Title: Rattus norvegicus Mrpl3, Large ribosomal subunit protein uL3m [G3V7P3]

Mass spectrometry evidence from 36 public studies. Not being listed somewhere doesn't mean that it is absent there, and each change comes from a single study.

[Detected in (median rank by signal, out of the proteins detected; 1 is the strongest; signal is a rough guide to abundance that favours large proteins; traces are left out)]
R28 cells	rank 750 of 4200 (1 study)
right ventricle	rank 1500 of 5300 (1 study)
cardiomyocytes	rank 1500 of 5500 (1 study)
left ventricle	rank 1500 of 5400 (1 study)
INS-1 cells	rank 1800 of 5000 (1 study)
right atrium	rank 2000 of 5700 (1 study)
atrial cardiomyocytes	rank 1800 of 4400 (1 study)
heart	rank 1800 of 4500 (6 studies, 1100 to 2900)
left atrium	rank 2300 of 5600 (1 study)
INS-1E cells	rank 3100 of 10000 (1 study)
kidney tubules	rank 2500 of 5900 (1 study)
heart left ventricle	rank 2000 of 3400 (3 studies, 1200 to 2000)
kidney	rank 3000 of 6500 (2 studies, 2700 to 3200)
glomerulus	rank 2900 of 6200 (1 study)
bone marrow mesenchymal stromal cells	rank 3600 of 7300 (1 study)
NR8383 cells	rank 3400 of 6000 (1 study)
cultured neuronal cells	rank 3500 of 6300 (1 study)
brain	rank 3500 of 6100 (2 studies, 2500 to 4500)
liver	rank 3100 of 4600 (3 studies, 2800 to 4700)
neurointermediate lobe of pituitary	rank 3900 of 7400 (2 studies)
hippocampus	rank 4100 of 7300 (2 studies, 3900 to 4300)
spinal cord	rank 4100 of 6600 (3 studies, 2900 to 4200)
heart primordium	rank 4400 of 7200 (1 study)
primitive heart tube	rank 4600 of 7100 (1 study)
frontal cortex	rank 4500 of 6700 (1 study)

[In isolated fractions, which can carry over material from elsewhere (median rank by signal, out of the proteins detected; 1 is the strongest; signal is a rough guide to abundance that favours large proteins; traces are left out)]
right ventricle, mitochondria	rank 730 of 2500 (1 study)
INS-1E cells, membranes	rank 1600 of 9300 (1 study)
liver, microsomes	rank 1400 of 5400 (1 study)

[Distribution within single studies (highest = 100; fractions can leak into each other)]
right ventricle 100, left ventricle 99, right atrium 55, left atrium 45
fractions of INS-1E cells: membranes 100, whole 42, nucleus 41

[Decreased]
neonatal rat ventricular myocytes in culture | Tbx18 transduction vs GFP transduction | 1.4x (n=5)

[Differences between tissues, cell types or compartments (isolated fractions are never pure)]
Rattus norvegicus INS-1E cells | membrane fraction vs total lysate | 1.9x higher (n=3)
heart tissue of rats | left atrium vs left ventricle | 2.2x lower (n=3)
heart tissue of rats | right atrium vs right ventricle | 1.8x lower (n=3)